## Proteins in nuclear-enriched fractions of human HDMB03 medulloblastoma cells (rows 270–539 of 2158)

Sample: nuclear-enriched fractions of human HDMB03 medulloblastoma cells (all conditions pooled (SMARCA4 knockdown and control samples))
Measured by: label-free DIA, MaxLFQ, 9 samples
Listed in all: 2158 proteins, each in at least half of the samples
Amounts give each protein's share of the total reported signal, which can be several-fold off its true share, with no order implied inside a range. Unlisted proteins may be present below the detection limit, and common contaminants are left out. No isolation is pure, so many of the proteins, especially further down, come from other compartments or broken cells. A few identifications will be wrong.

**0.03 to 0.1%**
AASDHPPT
ABCE1
ABCF1
ACAA2
ACADVL
ACP1
ACTR2
ADH5
AK3
AK4
AKR1A1
AKR1B1
ALDH7A1
ALDOC
ANP32E
APRT
ARF4
ARL3
ASS1
ATIC
ATP5F1D
ATP5PO
BLMH
BTF3
BZW2
CALU
CAND1
CANX
CAP1
CAPZA1
CBX3
CCAR2
CDK1
CELF1
CHCHD2
CKAP5
CLNS1A
CLPP
CLTC
CNBP
COA6
CORO1C
COTL1
COX5B
CPSF6
CPSF7
CRABP2
CRKL
CSE1L
CUTA
DARS1
DARS2
DAZAP1
DBN1
DDX1
DDX39B
DDX3X
DDX42
DDX46
DENR
DHX15
DHX9
DLAT
DNAJC8
DNMT1
DSTN
DUT
ECH1
ECHS1
ECI1
EFTUD2
EIF1
EIF2S1
EIF2S2
EIF4A3
EIF4E
EIF5
EIF6
ELAVL1
ELOB
ENAH
ENSA
ERP29
ESD
ETFB
FABP5
FAU
FDXR
FKBP1A
FLNA
FSCN1
FXN
GANAB
GARS1
GDI2
GLRX5
GLS
GPI
HADHB
HCFC1
HDAC2
HIBADH
HINT1
HMGN5
HNRNPAB
HNRNPDL
HSP90AB4P
HSPH1
IARS2
IDH2
IDH3A
ILF3
INTS3
KPNB1
LAP3
LONP1
LSM3
LUC7L3
LYPLA1
MAP1LC3B2
MARCKS
MAT2A
MCTS1
MIX23
MRPS7
MSH6
MTA2
MTHFD1
MTPN
MYL12B
MYL6
NAP1L1
NAP1L4
NARS1
NASP
NDUFAB1
NDUFAF2
NDUFS3
NDUFV2
NIPSNAP1
NIPSNAP2
NOLC1
NPM3
NTPCR
NUDC
NUTF2
OAT
OGT
PABPC1
PABPN1
PAPSS1
PCBP4
PDLIM1
PFAS
PFDN2
PHB1
PHF5A
PHGDH
PMPCB
PNPT1
PPA2
PPP1CA
PPP2R1A
PQBP1
PRDX4
PRKCSH
PRKDC
PRMT1
PRPF40A
PRPF8
PSAT1
PSMA3
PSMA7
PTBP2
PTMS
PYCR2
RAB10
RAB1B
RBBP7
RBM39
RHOA
RIDA
RPL10A
RPL11
RPL13
RPL14
RPL18
RPL19
RPL21
RPL22
RPL23
RPL24
RPL26L1
RPL27
RPL3
RPL30
RPL34
RPL35
RPL36
RPL38
RPL4
RPL5
RPL6
RPL7A
RPLP0
RPS10
RPS15A
RPS17
RPS18
RPS19
RPS2
RPS20
RPS21
RPS23
RPS25
RPS26
RPS27L
RPS3
RPS3A
RPS5
RPS7
RUVBL1
RUVBL2
SAFB
SEPHS1
SERBP1
SF3B1
SF3B2
SF3B4
SF3B5
SH3BGRL
SKP1
SMAD4
SMARCB1
SMARCC1
SMARCD1
SND1
SNRPA1
SRP14
SRSF11
SRSF9
ST13
SUCLA2
SUMO1
TACO1
TALDO1
TARDBP
TBCA
TBRG4
TCERG1
TCOF1
TCP1
TIMM13
TIMM44
TIMM8A
TIMM9
TOP2B
TPM2
TPM3
TRA2B
TSFM
U2SURP
UBA1
UBE2V1
UGP2
USP9X
YARS1
YBX3
YWHAB
YWHAQ